Title: Sus scrofa EXOSC6 – Exosome component 6

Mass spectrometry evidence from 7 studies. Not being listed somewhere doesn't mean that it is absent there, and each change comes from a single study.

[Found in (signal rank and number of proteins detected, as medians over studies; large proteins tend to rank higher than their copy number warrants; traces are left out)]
• duodenum | #1500 of 3500 (1 study)
• pancreas | #2300 of 6500 (2 studies, 2200 to 2300)
• distal colon | #1600 of 3200 (1 study)
• pancreatic ductal organoids | #3100 of 8300 (1 study)
• peripheral blood mononuclear cells | #1900 of 2800 (1 study)
• liver | #2800 of 5600 (1 study)
• jejunum | #2400 of 3500 (1 study)
• longissimus dorsi muscle | #3400 of 5100 (1 study)